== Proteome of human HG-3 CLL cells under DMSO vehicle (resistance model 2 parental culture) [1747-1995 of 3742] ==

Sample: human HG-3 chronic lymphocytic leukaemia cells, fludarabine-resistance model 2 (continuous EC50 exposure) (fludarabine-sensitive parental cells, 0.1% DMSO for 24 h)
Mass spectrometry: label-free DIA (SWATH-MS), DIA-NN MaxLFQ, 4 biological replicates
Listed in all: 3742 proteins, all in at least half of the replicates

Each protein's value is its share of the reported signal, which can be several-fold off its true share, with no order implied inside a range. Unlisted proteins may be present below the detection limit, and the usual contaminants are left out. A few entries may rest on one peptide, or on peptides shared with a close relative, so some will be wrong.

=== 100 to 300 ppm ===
ACADSB
ALDH16A1
APIP
ARF4
ARID3A
ARL2
BCAT1
CHCHD2
CLINT1
CLPP
COPS5
DOHH
ELP1
EMC7
ESAM
EXOSC1
FIG4
FTO
GPD2
IGBP1
MRI1
MRPL53
NCAPD2
NDRG3
NRDC
NUCB2
NUP54
NUP62
PIK3R1
POLR2H
PSMD7
REL
RPS6KA3
RPUSD2
SAP18
SEH1L
SKIC2
SMARCE1
SNRPE
SYNGR2
TEX10
TMX4
UBE2Z
UBLCP1
WDR70
ZNF638

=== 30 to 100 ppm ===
AARSD1
ABI3
ACSS1
ADAM10
AIP
ALDH1B1
ALDH4A1
ANKHD1
AP3M1
APMAP
APOO
ARAP1
ARF5
ARFGAP2
ARFIP1
ARHGAP45
ARHGEF2
ARHGEF7
ASPSCR1
ATP6V0C
ATP6V1G1
ATP6V1H
BABAM1
BCAS2
BCCIP
C12orf57
CARS2
CEBPZ
CGGBP1
CLPB
CMPK1
CNN2
CNOT9
CNPY3
COPG2
COPS3
CPT2
CSNK2B
CTNNBL1
CUL3
CXXC1
CYB5B
DCAF7
DDX24
DDX41
DHFR
DIMT1
DNAAF5
DNAJC19
DNTTIP2
DOCK10
DOCK8
DYNLRB1
EEA1
EIF2B2
EIF4A2
ELP5
ERI3
ETFDH
EXOSC10
FAF1
FAF2
FAM3C
FBXO22
FDFT1
FHL1
FKBP11
FOXRED1
GALNT2
GLB1
GLRX
GMDS
GMFB
GSTK1
GTF3C3
GTF3C5
GYS1
HDAC2
HEXA
HMBS
HTT
IFI16
IKBKG
IMPDH1
INPP4A
INTS7
ISY1
JAK1
LAMP2
LANCL2
LNPEP
LPXN
LRRFIP1
LSS
LY75
MAD1L1
MAN2B1
MAX
MBD3
MCMBP
MDN1
METTL16
METTL3
MGLL
MPG
MRPL17
MRPL18
MRPL4
MRPL43
MRPS17
NBN
NDUFA6
NDUFS8
NENF
NFS1
NOP2
NOP9
NOSIP
NR2C2AP
NSF
NTPCR
NUBP2
NUDCD2
OGDH
OSBP
OSBPL9
PIGK
PIP4K2A
PLBD2
POLDIP3
POLR2D
POLR2F
POLR3E
PPIL3
PPM1A
PPP4R2
PRCP
PRPF3
PSMD5
PSMG4
PSPH
PTPN23
PUM3
PUS7
QDPR
RAB2A
RAB5B
RBBP4
RDX
RIDA
RIF1
SARS2
SCRIB
SDF2L1
SEC16A
SEC23A
SIN3A
SLC25A11
SLC2A1
SLC4A1AP
SNX11
SREK1
SRGN
SRSF4
SSNA1
STAT5A
STOM
STRBP
STX12
STX7
SYMPK
TBCD
TFB1M
TGFB1
THOC6
THUMPD1
TIMM50
TKFC
TMEM214
TMEM43
TOE1
TPT1
TRANK1
TRAPPC4
TRIM21
TRMT1
TRMT6
TSNAX
UBAP2
UBE2A
UBXN7
UTP20
VAPB
VARS2
VAV1
VPS33B
VWA5A
WDR82
WDR91
WIPI2
XAB2
YRDC
ZC3H14